**Liver diacylglycerols and ceramides after 24 weeks of a high-fructose trans-fat diet in male C57BL/6 mice**

Male C57BL/6 mice were fed a high-fructose trans-fat diet or a control diet for 24 weeks, long enough in this model for fatty liver to progress toward steatohepatitis. Liver lipids were Folch-extracted and a targeted panel of diacylglycerols, ceramides and hexosylceramides was measured by reversed-phase LC-MS. Diacylglycerols are intermediates of triglyceride synthesis, and ceramides are sphingolipids associated with hepatic insulin resistance.

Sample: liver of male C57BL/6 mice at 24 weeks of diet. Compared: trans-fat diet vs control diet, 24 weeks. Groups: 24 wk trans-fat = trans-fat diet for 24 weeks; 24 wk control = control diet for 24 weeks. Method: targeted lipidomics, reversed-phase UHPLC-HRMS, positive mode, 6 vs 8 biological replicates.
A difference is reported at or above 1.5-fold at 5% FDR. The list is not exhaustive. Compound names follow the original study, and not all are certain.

Of 28 compounds tested, 24 were higher and none lower in “24 wk trans-fat” than in “24 wk control”.

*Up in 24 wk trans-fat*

| Metabolite | Factor |
| --- | --- |
| DG 18:0_20:4 | 28-fold |
| DG 16:0_18:1 | 17-fold |
| DG 18:1_18:2 | 8.8-fold |
| DG 20:2_20:4 | 8.8-fold |
| DG 16:1_16:1 | 7.9-fold |
| DG 18:1_20:4 | 7.9-fold |
| DG 16:1_18:2 | 7.2-fold |
| DG 18:1_18:1 | 6.8-fold |
| DG 18:1_22:6 | 5.3-fold |
| DG 16:0_16:1 | 5.1-fold |
| DG 34:2 | 5-fold |
| DG 18:2_20:4 | 5-fold |
| DG 16:1_22:6 | 4.2-fold |
| DG 16:0_22:6 | 2.4-fold |
| DG 16:0_18:0 | 2.3-fold |
| Cer 18:1;O2/18:0 | 2.2-fold |
| Cer 18:1;O2/24:1 | 2-fold |
| Cer 18:1;O2/24:0 | 1.9-fold |
| Cer 18:1;O2/22:0 | 1.9-fold |
| Cer 18:1;O2/23:0 | 1.8-fold |
| DG 18:0_22:6 | 1.7-fold |
| DG 18:2_20:2 | 1.6-fold |
| Cer 18:1;O2/16:0 | 1.6-fold |
| DG 16:0_20:4 | 1.5-fold |

Diacylglycerols dominate the increases, led by DG 18:0_20:4 (about 28-fold) and DG 16:0_18:1 (about 17-fold). The ceramides rise more modestly, roughly two-fold, and every significant change is a rise. The diet differs from the control in fructose as well as trans fat.